Gallus gallus Tetratricopeptide repeat protein 38 (LOC426193)

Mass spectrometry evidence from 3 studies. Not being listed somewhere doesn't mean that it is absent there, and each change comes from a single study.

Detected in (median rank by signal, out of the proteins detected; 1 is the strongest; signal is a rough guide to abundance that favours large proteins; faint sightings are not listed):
• liver — #950 of 5300 (1 study)
• blood plasma — #360 of 660 (1 study)
• brain — #2000 of 6300 (1 study)